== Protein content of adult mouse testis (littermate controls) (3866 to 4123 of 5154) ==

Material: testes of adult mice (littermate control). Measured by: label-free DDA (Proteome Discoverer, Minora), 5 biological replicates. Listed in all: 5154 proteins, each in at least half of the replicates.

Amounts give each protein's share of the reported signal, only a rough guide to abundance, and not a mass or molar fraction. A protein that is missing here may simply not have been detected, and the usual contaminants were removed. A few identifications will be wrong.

* Lima1 – LIM domain and actin-binding protein 1: 6.2 ppm
* Ndufb11 – NADH dehydrogenase [ubiquinone] 1 beta subcomplex subunit 11, mitochondrial: 6.2 ppm
* Scaf1 – Splicing factor, arginine/serine-rich 19: 6.1 ppm
* Prkci – Protein kinase C iota type: 6.1 ppm
* Mgll – Monoglyceride lipase: 6.1 ppm
* Epn1 – Epsin-1: 6.1 ppm
* Dhdh – Trans-1,2-dihydrobenzene-1,2-diol dehydrogenase: 6.1 ppm
* rp9 – Retinitis pigmentosa 9 protein homolog: 6.1 ppm
* Adam24 – Disintegrin and metalloproteinase domain-containing protein 24: 6.1 ppm
* Banf1 – Barrier-to-autointegration factor: 6.1 ppm, detected in 4 of 5
* Trim47 – E3 ubiquitin-protein ligase TRIM47: 6.1 ppm
* Emc6 – ER membrane protein complex subunit 6: 6.1 ppm
* Trir – Telomerase RNA component interacting RNase: 6.1 ppm
* Rbbp5 – Retinoblastoma-binding protein 5: 6.1 ppm
* Mrpl21 – Large ribosomal subunit protein bL21m: 6.1 ppm
* Mrpl22 – Large ribosomal subunit protein uL22m: 6 ppm
* Usp26 – Ubiquitin carboxyl-terminal hydrolase 26: 6 ppm
* Sh3glb2 – Endophilin-B2: 6 ppm
* Lyrm1 – LYR motif-containing protein 1: 6 ppm
* Unc119b – Protein unc-119 homolog B: 6 ppm
* Snx4 – Sorting nexin-4: 6 ppm
* Rab9a – Ras-related protein Rab-9A: 6 ppm
* Tmem214 – Transmembrane protein 214: 6 ppm
* Ppm1j – Protein phosphatase 1J: 6 ppm
* Snx12 – Sorting nexin-12: 5.9 ppm, detected in 4 of 5
* Sh3bgrl2 – SH3 domain-binding glutamic acid-rich-like protein 2: 5.9 ppm
* Q3TQI7 – Splicing factor C9orf78 homolog: 5.9 ppm
* Retreg3 – Reticulophagy regulator 3: 5.9 ppm
* Mrps23 – Small ribosomal subunit protein mS23: 5.9 ppm
* Rpe – Ribulose-phosphate 3-epimerase: 5.9 ppm
* Syap1 – Synapse-associated protein 1: 5.9 ppm
* Abhd14b – Putative protein-lysine deacylase ABHD14B: 5.9 ppm
* Dhx32 – Putative pre-mRNA-splicing factor ATP-dependent RNA helicase DHX32: 5.9 ppm
* Prpf39 – Pre-mRNA-processing factor 39: 5.9 ppm
* Pex5 – Peroxisomal targeting signal 1 receptor: 5.9 ppm, detected in 4 of 5
* Ppp2r2d – Serine/threonine-protein phosphatase 2A 55 kDa regulatory subunit B delta isoform: 5.9 ppm
* Rsbn1 – Lysine-specific demethylase 9: 5.9 ppm
* Lclat1 – Lysocardiolipin acyltransferase 1: 5.9 ppm
* Pik3r4 – Phosphoinositide 3-kinase regulatory subunit 4: 5.9 ppm
* Ankrd45 – Ankyrin repeat domain-containing protein 45: 5.9 ppm
* Nosip – Nitric oxide synthase-interacting protein: 5.9 ppm
* Scai – Protein SCAI: 5.8 ppm
* Fam135a – Protein FAM135A: 5.8 ppm
* Atp1a3 – Sodium/potassium-transporting ATPase subunit alpha-3: 5.8 ppm
* Ppil2 – RING-type E3 ubiquitin-protein ligase PPIL2: 5.8 ppm
* Dlg1 – Disks large homolog 1: 5.8 ppm
* Dmrta2 – Doublesex- and mab-3-related transcription factor A2: 5.8 ppm
* Rbm33 – RNA-binding protein 33: 5.8 ppm
* Med1 – Mediator of RNA polymerase II transcription subunit 1: 5.7 ppm
* Dnaaf3 – Dynein axonemal assembly factor 3: 5.7 ppm
* Wdtc1 – WD and tetratricopeptide repeats protein 1: 5.7 ppm
* Slbp – Histone RNA hairpin-binding protein: 5.7 ppm
* Gnaq – Guanine nucleotide-binding protein G(q) subunit alpha: 5.7 ppm
* Ccp110 – Centriolar coiled-coil protein of 110 kDa: 5.7 ppm
* Acp2 – Lysosomal acid phosphatase: 5.7 ppm
* Ilkap – Integrin-linked kinase-associated serine/threonine phosphatase 2C: 5.7 ppm
* Atp6v0d1 – V-type proton ATPase subunit d 1: 5.7 ppm
* Pdk1 – [Pyruvate dehydrogenase (acetyl-transferring)] kinase isozyme 1, mitochondrial: 5.7 ppm
* Epm2aip1 – EPM2A-interacting protein 1: 5.7 ppm
* Peli2 – E3 ubiquitin-protein ligase pellino homolog 2: 5.7 ppm
* Pon2 – Serum paraoxonase/arylesterase 2: 5.7 ppm
* Ash2l – Set1/Ash2 histone methyltransferase complex subunit ASH2: 5.7 ppm
* Pde1a – Dual specificity calcium/calmodulin-dependent 3',5'-cyclic nucleotide phosphodiesterase 1A: 5.6 ppm
* Mical2 – [F-actin]-monooxygenase MICAL2: 5.6 ppm
* Rnf14 – E3 ubiquitin-protein ligase RNF14: 5.6 ppm
* Cers2 – Ceramide synthase 2: 5.6 ppm
* Elavl4 – ELAV-like protein 4: 5.6 ppm
* Sntb1 – Beta-1-syntrophin: 5.6 ppm
* Reep2 – Receptor expression-enhancing protein 2: 5.6 ppm
* Rfc1 – Replication factor C subunit 1: 5.6 ppm
* Fahd1 – Oxaloacetate tautomerase FAHD1, mitochondrial: 5.6 ppm
* Glrx – Glutaredoxin-1: 5.6 ppm
* Mettl3 – N(6)-adenosine-methyltransferase catalytic subunit METTL3: 5.6 ppm
* Lgals8 – Galectin-8: 5.6 ppm
* Coq3 – Ubiquinone biosynthesis O-methyltransferase, mitochondrial: 5.6 ppm
* Rab43 – Ras-related protein Rab-43: 5.6 ppm
* Dvl1 – Segment polarity protein dishevelled homolog DVL-1: 5.6 ppm
* Tmem165 – Putative divalent cation/proton antiporter TMEM165: 5.6 ppm
* Gphn – Gephyrin: 5.6 ppm
* Cpa5 – Carboxypeptidase A5: 5.5 ppm
* Rnf20 – E3 ubiquitin-protein ligase BRE1A: 5.5 ppm
* Tmem30a – Cell cycle control protein 50A: 5.5 ppm
* Cenpa – Histone H3-like centromeric protein A: 5.5 ppm
* Mrpl58 – Large ribosomal subunit protein mL62: 5.5 ppm
* Dnaaf4 – Dynein axonemal assembly factor 4: 5.5 ppm
* Aifm2 – Ferroptosis suppressor protein 1: 5.5 ppm
* Fam76a – Protein FAM76A: 5.5 ppm
* Slc41a3 – Solute carrier family 41 member 3: 5.5 ppm
* Ddi2 – Protein DDI1 homolog 2: 5.5 ppm
* Arhgef10 – Rho guanine nucleotide exchange factor 10: 5.5 ppm, detected in 4 of 5
* Slc22a5 – Organic cation/carnitine transporter 2: 5.5 ppm
* Golm2 – Protein GOLM2: 5.5 ppm
* Dis3l2 – DIS3-like exonuclease 2: 5.5 ppm
* 5531295-5542058(-): 5.4 ppm
* Nhp2 – H/ACA ribonucleoprotein complex subunit 2: 5.4 ppm
* Akt1 – RAC-alpha serine/threonine-protein kinase: 5.4 ppm
* Tle3 – Transducin-like enhancer protein 3: 5.4 ppm
* Vps50 – Syndetin: 5.4 ppm
* Pik3c2a – Phosphatidylinositol 4-phosphate 3-kinase C2 domain-containing subunit alpha: 5.4 ppm
* Ppp1r10 – Serine/threonine-protein phosphatase 1 regulatory subunit 10: 5.4 ppm
* Cnot7 – CCR4-NOT transcription complex subunit 7: 5.4 ppm
* Nceh1 – Neutral cholesterol ester hydrolase 1: 5.4 ppm
* Gpr89 – Golgi pH regulator: 5.4 ppm
* Tecpr1 – Tectonin beta-propeller repeat-containing protein 1: 5.4 ppm
* Ccser2 – Serine-rich coiled-coil domain-containing protein 2: 5.4 ppm
* Mov10l1 – RNA helicase Mov10l1: 5.4 ppm
* Haus1 – HAUS augmin-like complex subunit 1: 5.4 ppm
* Vasp – Vasodilator-stimulated phosphoprotein: 5.4 ppm
* Iqca1 – Dynein regulatory complex protein 11: 5.4 ppm
* Cnpy4 – Protein canopy homolog 4: 5.3 ppm
* Slc25a24 – Mitochondrial adenyl nucleotide antiporter SLC25A24: 5.3 ppm
* Immp2l – Mitochondrial inner membrane protease subunit 2: 5.3 ppm
* Hspa13 – Heat shock 70 kDa protein 13: 5.3 ppm
* Tor1aip2 – Torsin-1A-interacting protein 2: 5.3 ppm
* Tmco1 – Calcium load-activated calcium channel: 5.3 ppm, detected in 4 of 5
* Dnajc25 – DnaJ homolog subfamily C member 25: 5.3 ppm
* Hars2 – Histidine--tRNA ligase, mitochondrial: 5.3 ppm
* Garnl3 – GTPase-activating Rap/Ran-GAP domain-like protein 3: 5.3 ppm
* Ric8a – Chaperone Ric-8A: 5.3 ppm
* Gpcpd1 – Glycerophosphocholine phosphodiesterase GPCPD1: 5.3 ppm
* Mad1l1 – Mitotic spindle assembly checkpoint protein MAD1: 5.3 ppm
* Cdkl3 – Cyclin-dependent kinase-like 3: 5.3 ppm
* Tmem210 – Transmembrane protein 210: 5.3 ppm
* Ambp – Protein AMBP: 5.3 ppm
* Cyp20a1 – Cytochrome P450 20A1: 5.2 ppm
* Fam241a – Uncharacterized protein FAM241A: 5.2 ppm
* Daam2 – Disheveled-associated activator of morphogenesis 2: 5.2 ppm
* Borcs6 – BLOC-1-related complex subunit 6: 5.2 ppm
* Rnf213 – E3 ubiquitin-protein ligase RNF213: 5.2 ppm
* Ampd2 – AMP deaminase 2: 5.2 ppm
* Cfap91 – Cilia- and flagella-associated protein 91: 5.2 ppm
* Mrpl15 – Large ribosomal subunit protein uL15m: 5.2 ppm
* Cep112 – Centrosomal protein of 112 kDa: 5.1 ppm
* Adnp – Activity-dependent neuroprotector homeobox protein: 5.1 ppm
* Inppl1 – Phosphatidylinositol 3,4,5-trisphosphate 5-phosphatase 2: 5.1 ppm
* Poglut3 – Protein O-glucosyltransferase 3: 5.1 ppm
* Dag1 – Dystroglycan 1: 5.1 ppm
* Nsmce2 – E3 SUMO-protein ligase NSE2: 5.1 ppm
* Rnf220 – E3 ubiquitin-protein ligase Rnf220: 5.1 ppm
* Sphk2 – Sphingosine kinase 2: 5.1 ppm
* Ace3 – Angiotensin-converting enzyme-like protein Ace3: 5.1 ppm
* Fam118a – Protein FAM118A: 5.1 ppm
* Selenoo – Protein adenylyltransferase SelO, mitochondrial: 5.1 ppm
* Mrps9 – Small ribosomal subunit protein uS9m: 5.1 ppm
* Airim – AFG2-interacting ribosome maturation factor: 5.1 ppm
* Kras – GTPase KRas: 5.1 ppm
* Ccdc61 – Centrosomal protein CCDC61: 5.1 ppm
* Macroh2a2 – Core histone macro-H2A.2: 5 ppm
* Rab13 – Ras-related protein Rab-13: 5 ppm, detected in 4 of 5
* Qsox2 – Sulfhydryl oxidase 2: 5 ppm
* Lrrc36 – Leucine-rich repeat-containing protein 36: 5 ppm
* Gls – Glutaminase kidney isoform, mitochondrial: 5 ppm
* Ahctf1 – Protein ELYS: 5 ppm
* Tbc1d8b – TBC1 domain family member 8B: 5 ppm
* Sun1 – SUN domain-containing protein 1: 5 ppm
* Yy1 – Transcriptional repressor protein YY1: 5 ppm
* Tmem147 – BOS complex subunit TMEM147: 5 ppm
* Smim24 – Small integral membrane protein 24: 5 ppm
* Gpatch8 – G patch domain-containing protein 8: 5 ppm
* Crkl – Crk-like protein: 5 ppm, detected in 4 of 5
* Nme3 – Nucleoside diphosphate kinase 3: 5 ppm
* Txnrd2 – Thioredoxin reductase 2, mitochondrial: 5 ppm
* Gadd45gip1 – Large ribosomal subunit protein mL64: 4.9 ppm
* Leprotl1 – Leptin receptor overlapping transcript-like 1: 4.9 ppm, detected in 4 of 5
* Ccdc63 – Coiled-coil domain-containing protein 63: 4.9 ppm
* Cdc42ep4 – Cdc42 effector protein 4: 4.9 ppm
* Med4 – Mediator of RNA polymerase II transcription subunit 4: 4.9 ppm
* Cdk13 – Cyclin-dependent kinase 13: 4.9 ppm, detected in 4 of 5
* B4galnt1 – Beta-1,4 N-acetylgalactosaminyltransferase 1: 4.9 ppm
* Pakap – PALM2-AKAP2 fusion protein: 4.9 ppm
* Ncoa2 – Nuclear receptor coactivator 2: 4.9 ppm
* Tpgs1 – Tubulin polyglutamylase complex subunit 1: 4.9 ppm
* Mapkapk5 – MAP kinase-activated protein kinase 5: 4.9 ppm
* Myo5a – Unconventional myosin-Va: 4.8 ppm
* Prss42 – Serine protease 42: 4.8 ppm
* Fkbp15 – FK506-binding protein 15: 4.8 ppm
* Zmym2 – Zinc finger MYM-type protein 2: 4.8 ppm
* Tgfbi – Transforming growth factor-beta-induced protein ig-h3: 4.8 ppm
* Tlcd4 – TLC domain-containing protein 4: 4.8 ppm
* Sra1 – Steroid receptor RNA activator 1: 4.8 ppm
* Ddx47 – Probable ATP-dependent RNA helicase DDX47: 4.8 ppm
* Retsat – All-trans-retinol 13,14-reductase: 4.8 ppm
* Plod3 – Multifunctional procollagen lysine hydroxylase and glycosyltransferase LH3: 4.8 ppm
* Sprtn – DNA-dependent metalloprotease SPRTN: 4.8 ppm
* Prss58 – Putative inactive serine protease 58: 4.7 ppm, detected in 4 of 5
* Rnf8 – E3 ubiquitin-protein ligase RNF8: 4.7 ppm, detected in 3 of 5
* Smim8 – Small integral membrane protein 8: 4.7 ppm
* Pip4k2b – Phosphatidylinositol 5-phosphate 4-kinase type-2 beta: 4.7 ppm
* Tmem53 – Transmembrane protein 53: 4.7 ppm
* Fscn3 – Fascin-3: 4.7 ppm
* Clcf1 – Cardiotrophin-like cytokine factor 1: 4.7 ppm
* Echdc3 – Enoyl-CoA hydratase domain-containing protein 3, mitochondrial: 4.7 ppm
* Washc3 – WASH complex subunit 3: 4.7 ppm
* Zbtb20 – Zinc finger and BTB domain-containing protein 20: 4.7 ppm, detected in 4 of 5
* Mycbp – c-Myc-binding protein: 4.7 ppm, detected in 4 of 5
* Dvl3 – Segment polarity protein dishevelled homolog DVL-3: 4.7 ppm
* Abhd5 – 1-acylglycerol-3-phosphate O-acyltransferase ABHD5: 4.7 ppm
* Cenpc – Centromere protein C: 4.7 ppm
* Rp2 – Protein XRP2: 4.7 ppm, detected in 4 of 5
* Nsg1 – Neuronal vesicle trafficking-associated protein 1: 4.7 ppm
* Ctnna3 – Catenin alpha-3: 4.6 ppm
* Agpat2 – 1-acyl-sn-glycerol-3-phosphate acyltransferase beta: 4.6 ppm
* Bltp2 – Bridge-like lipid transfer protein family member 2: 4.6 ppm
* Mark1 – Serine/threonine-protein kinase MARK1: 4.6 ppm, detected in 4 of 5
* Gdpgp1 – GDP-D-glucose phosphorylase 1: 4.6 ppm
* Tmed5 – Transmembrane emp24 domain-containing protein 5: 4.6 ppm
* R3hcc1 – R3H and coiled-coil domain-containing protein 1: 4.6 ppm
* Adat3 – Probable inactive tRNA-specific adenosine deaminase-like protein 3: 4.6 ppm
* Vps37a – Vacuolar protein sorting-associated protein 37A: 4.6 ppm
* Oaz3 – Ornithine decarboxylase antizyme 3: 4.6 ppm
* Ctu2 – Cytoplasmic tRNA 2-thiolation protein 2: 4.6 ppm
* Med23 – Mediator of RNA polymerase II transcription subunit 23: 4.6 ppm
* Golt1b – Vesicle transport protein GOT1B: 4.6 ppm
* Mlst8 – Target of rapamycin complex subunit LST8: 4.6 ppm
* Slc25a35 – Solute carrier family 25 member 35: 4.6 ppm, detected in 4 of 5
* Rpap1 – RNA polymerase II-associated protein 1: 4.6 ppm
* Fbxo10 – F-box only protein 10: 4.6 ppm
* Pak4 – Serine/threonine-protein kinase PAK 4: 4.6 ppm
* Wnk3 – Serine/threonine-protein kinase WNK3: 4.6 ppm
* Stam – Signal transducing adapter molecule 1: 4.6 ppm
* Rab2b – Ras-related protein Rab-2B: 4.6 ppm
* Tmem191 – Transmembrane protein 191: 4.6 ppm
* Bcl2l14 – Apoptosis facilitator Bcl-2-like protein 14: 4.6 ppm
* Bbx – HMG box transcription factor BBX: 4.5 ppm
* Q8BGC1 – UPF0489 protein C5orf22 homolog: 4.5 ppm
* Tlk2 – Serine/threonine-protein kinase tousled-like 2: 4.5 ppm
* Nufip2 – FMR1-interacting protein NUFIP2: 4.5 ppm
* Sugp1 – SURP and G-patch domain-containing protein 1: 4.5 ppm
* Plpp3 – Phospholipid phosphatase 3: 4.5 ppm
* Gipc3 – PDZ domain-containing protein GIPC3: 4.5 ppm
* Abhd17a – Alpha/beta hydrolase domain-containing protein 17A: 4.5 ppm
* Ints11 – Integrator complex subunit 11: 4.5 ppm
* Sdad1 – Protein SDA1 homolog: 4.5 ppm
* Atp2b2 – Plasma membrane calcium-transporting ATPase 2: 4.5 ppm
* Exosc7 – Exosome complex exonuclease RRP42: 4.5 ppm
* Wfdc15a – WAP four-disulfide core domain protein 15A: 4.5 ppm
* Ypel5 – Protein yippee-like 5: 4.5 ppm
* Fam78b – Protein FAM78B: 4.5 ppm
* Nkiras2 – NF-kappa-B inhibitor-interacting Ras-like protein 2: 4.5 ppm
* Ankle2 – Ankyrin repeat and LEM domain-containing protein 2: 4.5 ppm
* Rabl3 – Rab-like protein 3: 4.5 ppm
* Nsmce3 – Non-structural maintenance of chromosomes element 3 homolog: 4.5 ppm
* Ikbkb – Inhibitor of nuclear factor kappa-B kinase subunit beta: 4.5 ppm
* Gramd1b – Protein Aster-B: 4.5 ppm
* Insl3 – Insulin-like 3: 4.5 ppm
* Abcc12 – ATP-binding cassette sub-family C member 12: 4.5 ppm
* Psmd10 – 26S proteasome non-ATPase regulatory subunit 10: 4.5 ppm
* Isy1 – Pre-mRNA-splicing factor ISY1 homolog: 4.4 ppm
* Hpca – Neuron-specific calcium-binding protein hippocalcin: 4.4 ppm
* Zfpl1 – Zinc finger protein-like 1: 4.4 ppm
* Prc1 – Protein regulator of cytokinesis 1: 4.4 ppm
* Nedd1 – Protein NEDD1: 4.4 ppm
* Ank2 – Ankyrin-2: 4.4 ppm
* Nat10 – RNA cytidine acetyltransferase: 4.4 ppm
* Mrps7 – Small ribosomal subunit protein uS7m: 4.4 ppm
* Phaf1 – Phagosome assembly factor 1: 4.4 ppm
* Tmem239 – Transmembrane protein 239: 4.4 ppm, detected in 4 of 5
* Scamp3 – Secretory carrier-associated membrane protein 3: 4.4 ppm